# ZNF253 (Zinc finger protein 253), Homo sapiens

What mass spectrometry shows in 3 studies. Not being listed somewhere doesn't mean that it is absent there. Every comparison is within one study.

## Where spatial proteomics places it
  nucleus: NCI-H1975 cells

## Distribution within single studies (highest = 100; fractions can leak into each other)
  697 cells 100, MOLT-14 cells 95, RCH-ACV cells 91, MOLT-17 cells 84, down to TALL-104 cells 20

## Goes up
  H9 human embryonic stem cells differentiating into induced neurons by NGN2 induction | day 1 vs day 0 of neuronal differentiation | 1.8× (n=2)

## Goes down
  H9 human embryonic stem cells differentiating into induced neurons by NGN2 induction | day 4 vs day 0 of neuronal differentiation | 1.4× (n=2)
  H9 human embryonic stem cells differentiating into induced neurons by NGN2 induction | day 6 vs day 0 of neuronal differentiation | 1.3× (n=2)